Rattus norvegicus Phyhipl Phytanoyl-CoA hydroxylase-interacting protein-like

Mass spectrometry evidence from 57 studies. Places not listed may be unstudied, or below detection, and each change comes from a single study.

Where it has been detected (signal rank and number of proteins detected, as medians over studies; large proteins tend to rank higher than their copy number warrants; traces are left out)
medial prefrontal cortex  #370 of 4500 (1 study)
nucleus accumbens  #500 of 5900 (2 studies, 440 to 570)
trigeminal ganglion  #480 of 4800 (1 study)
medial amygdala  #470 of 4500 (1 study)
spermatids  #480 of 4200 (1 study)
lateral septum  #500 of 3800 (1 study)
spermatocytes  #550 of 4300 (1 study)
spinal cord  #640 of 5500 (4 studies, 500 to 1100)
neocortex  #500 of 3300 (1 study)
oligodendrocyte precursor cells  #520 of 3400 (1 study)
cerebellar white matter  #640 of 4900 (1 study)
hippocampus  #680 of 4400 (9 studies, middle half 530 to 700)
neurointermediate lobe of pituitary  #880 of 7400 (2 studies, 710 to 1100)
cortical neurons  #640 of 3300 (2 studies, 640 to 650)
brain  #700 of 3200 (9 studies, middle half 360 to 870)
cerebellum molecular layer  #890 of 5100 (1 study)
frontal cortex  #960 of 5800 (2 studies)
INS-1E cells  #1000 of 6300 (2 studies, 640 to 1400)
spinal dorsal horn  #730 of 1700 (1 study)
cultured neuronal cells  #1600 of 6300 (1 study)
visual cortex  #1000 of 1900 (1 study)
INS-1 832/13 cells  #1400 of 3200 (1 study)
INS-1 cells  #1700 of 5000 (1 study)
cerebral cortex  #1500 of 3900 (1 study)
testis  #1400 of 2900 (3 studies, 840 to 2300)
lung  #1900 of 5100 (3 studies, 1100 to 3400)
Sertoli cells  #1900 of 4400 (1 study)
PC12 cells  #1700 of 3600 (3 studies, 830 to 2000)
kidney tubules  #2700 of 5900 (1 study)
kidney  #2900 of 6200 (4 studies, 1200 to 3100)
heart primordium  #4900 of 7200 (1 study)

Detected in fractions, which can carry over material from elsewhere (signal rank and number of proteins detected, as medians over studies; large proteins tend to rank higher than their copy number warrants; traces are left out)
INS-1E cells, cytoplasm  #720 of 6800 (1 study)
prefrontal cortex, cytosol  #310 of 1200 (2 studies, 280 to 340)
hippocampus, synaptoneurosomes  #570 of 3800 (1 study)
cultured neurons, membranes  #490 of 2300 (1 study)
frontal cortex, synaptosomes  #1000 of 6700 (1 study)

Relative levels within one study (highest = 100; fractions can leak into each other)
brain 100, testis 22, lung 12, kidney 10
testis 100, kidney 70, lung 47
fractions of INS-1E cells: cytoplasm 100, whole 35, nucleus 2, membranes 1

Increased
6 days of differentiation vs undifferentiated, in primary oligodendrocyte precursor cells from neonatal rat cortex, differentiated in culture: 2x (n=2)

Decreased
angiotumoroid (tumor cells plus microvascular fragments) vs tumor cell spheroid, in angiotumoroids of primary rat breast tumor cells co-cultured with adipose-derived microvascular fragments in low-attachment culture vs spheroids of primary rat breast tumor cells grown in low-attachment culture: 3.5x (n=4)
angiotumoroid (tumor cells plus microvascular fragments) vs microvascular fragment spheroid, in angiotumoroids of primary rat breast tumor cells co-cultured with adipose-derived microvascular fragments in low-attachment culture vs spheroids of rat adipose-derived microvascular fragments grown in low-attachment culture: 3.1x (n=4)

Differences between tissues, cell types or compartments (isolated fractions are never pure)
synaptic vesicle fraction vs synaptosome fraction, in Rattus norvegicus brain: 13x lower (n=3)
brain vs liver, in Rattus norvegicus: quantified only in brain (n=3)
cytoplasm vs total lysate, in Rattus norvegicus INS-1E cells: 2.2x higher (n=3)
membrane fraction vs total lysate, in Rattus norvegicus INS-1E cells: 45x lower (n=3)
nucleus vs total lysate, in Rattus norvegicus INS-1E cells: 24x lower (n=3)
tubules vs glomeruli, after ex vivo perifusion, in Rattus norvegicus: 44x higher (n=3)
liver vs brain, in Rattus norvegicus: quantified only in brain (n=8, technical repeats)
lung vs kidney, in Rattus norvegicus: 1.6x lower (n=4)
testis vs liver, both fresh frozen, in Rattus norvegicus: quantified only in testis frozen (n=4)